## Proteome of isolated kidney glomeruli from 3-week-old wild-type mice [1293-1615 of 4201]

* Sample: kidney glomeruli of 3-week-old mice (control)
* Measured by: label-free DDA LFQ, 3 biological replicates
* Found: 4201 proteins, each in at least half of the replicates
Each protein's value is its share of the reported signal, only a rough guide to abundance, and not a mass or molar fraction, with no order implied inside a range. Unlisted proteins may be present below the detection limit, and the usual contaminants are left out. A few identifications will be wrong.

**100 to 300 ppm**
* Aass
* Ankfy1
* Apex1
* Appl1
* Arhgef7
* Bckdhb
* Camk2d
* Chmp1b1
* Cisd3
* Clic3
* Cops2
* Ctsz
* Cul3
* Cul5
* Dag1
* Ddx46
* Dnajc8
* Dst
* Eif2s2
* Eif3h
* Eif5
* Elmo2
* Eng
* Fhl3
* Flot2
* Fth1
* Fubp1
* Get3
* Glul
* Gm20431
* Gm20441
* Gnaq
* Golim4
* Gpd1l
* Gss
* H2bu2/H2bc26
* Hmga1
* Krt7
* Mtdh
* Nme3
* Oxsr1
* Pdk3
* Phpt1
* Plcb3
* Psmd7
* Ptgr3
* Ptk2
* Rab8a
* Rbm14
* Rpl37a
* Rps24
* Sbds
* Sec22b
* Sec24c
* Ssr1
* Strap
* Sugt1
* Suox
* Supt16h
* Tars1
* Tcerg1
* Tm9sf3
* Tmed7
* Tmx2
* Tnks1bp1
* Tor1aip1
* Tpm2
* Yes1

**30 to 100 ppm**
* Abracl
* Acaa1a
* Acin1
* Acox3
* Actbl2
* Actl6a
* Acy1
* Agk
* Ago2
* Agxt2
* Ahsa1
* Akr1c19
* Alad
* Amt
* Apeh
* Arhgap17
* Arhgdib
* Arl6ip5
* Arpc3
* Asah1
* Atad1
* Banf1
* Bclaf1
* Blvrb
* Btaf1
* Btf3l4
* Cacybp
* Capg
* Cask
* Ccdc47
* Cd34
* Cd38
* Cdc5l
* Cdh1
* Chchd6
* Clptm1
* Cltb
* Cltrn
* Cmbl
* Cmpk2
* Cnot1
* Comt
* Cope
* Coro1a
* Coro7
* Crat
* Creld2
* Csad
* Csnk1a1
* Csnk2b
* Cstb
* Cul4a
* Dctn2
* Dcxr
* Ddt
* Decr2
* Dmgdh
* Dnajc11
* Dnmt3a
* Dock1
* Dock5
* Dock7
* Dync1li2
* Echdc2
* Eci2
* Edc4
* Eif3g
* Eif3j1/Eif3j2
* Eif6
* Elob
* Eloc
* Emc2
* Emcn
* Eml4
* Epcam
* Eps8l2
* Eral1
* F11r
* Fahd1
* Fam162a
* Farsa
* Fech
* Fkbp2
* Fkbp3
* Fkbp9
* Flot1
* Fmnl3
* Fmo2
* Fxr1
* G6pdx
* Gbe1
* Gcat
* Gclc
* Gfm1
* Gmfb
* Gna13
* Gps1
* Grb2
* Gsk3b
* Gsto1
* Gstt2
* Gtf2i
* Gucy1b1
* H6pd
* Hagh
* Heatr5b
* Hmgb3
* Hmgn5
* Hook3
* Hprt1
* Hsd17b8
* Hspb1
* Ide
* Igf2r
* Impdh2
* Ipo7
* Ist1
* Itpr2
* Itpr3
* Kank2
* Lama2
* Lcp1
* Lin7c
* Llgl2
* Lrrc47
* Luzp1
* Man2a1
* Mcu
* Me1
* Me3
* Mfge8
* Mpc1
* Mrpl45
* Mtch1
* Mtrex
* Myl12a
* Myl9
* Naa15
* Nadk2
* Naga
* Napa
* Nars1
* Nat8f1
* Ncln
* Ndufab1
* Ndufb6
* Nfs1
* Nme1
* Npepl1
* Nphs1
* Numb
* Nup155
* Nup93
* Ola1
* Oplah
* Osbpl8
* Pafah1b2
* Papss1
* Pck2
* Pdia5
* Pdk2
* Pfas
* Pls1
* Plscr2
* Pmm2
* Pmpca
* Pnn
* Pnp
* Polr2b
* Ppm1g
* Ppp1r7
* Ppp1r9b
* Ppp2r2a/Ppp2r2d
* Ppp3ca
* Ppp6r3
* Prkag1
* Prpf6
* Psmb7
* Psmd4
* Psmd8
* Ptpn11
* Ptpn6
* Rab35
* Rangap1
* Rap1gds1
* Rbbp9
* Rbm25
* Rbm3
* Rbm39
* Rhog
* Rnf213
* Rpl29
* Rpl38
* Rps21
* Rps28
* Rtn1
* RTRAF
* S100g
* Safb
* Sap18
* Sar1a
* Scpep1
* Sec11a
* Sec13
* Serpinb9
* Sf1
* Sf3a3
* Sfxn2
* Sh3bgrl
* Slc22a1
* Slc25a15
* Slc37a4
* Slco2a1
* Snrpa
* Snrpb/Snrpn
* Snrpg
* Snx27
* Snx9
* Sparc
* Srgap1
* Srp72
* Ssrp1
* Stat1
* Stat3
* Stxbp1
* Sumo2
* Supt5h
* Susd2
* Tacc1
* Tbca
* Tcea1
* Tcof1
* Thrap3
* Timm50
* Tm9sf4
* Tmed4
* Tmem109
* Tmem43
* Tmx3
* Tnfaip8
* Tomm40
* Tra2b
* Twf2
* Txndc17
* Uaca
* Ube2m
* Uchl3/Uchl4
* Usp7
* Vamp8
* Vps4b
* Vps52
* Wasl
* Yars1
* Ykt6
* Zyx